**Gossypium hirsutum LOC107926160 (GDSL esterase/lipase At1g29660)**

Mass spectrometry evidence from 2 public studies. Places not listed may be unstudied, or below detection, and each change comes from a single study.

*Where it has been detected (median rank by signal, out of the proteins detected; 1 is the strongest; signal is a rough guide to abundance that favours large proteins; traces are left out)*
- mature pollen	#91 of 4400 (1 study)
- anther	#660 of 3100 (1 study)
- pollen, uninucleate microspore stage	#970 of 4400 (1 study)
- pollen	#480 of 810 (1 study)
- leaf	#1100 of 3000 (1 study)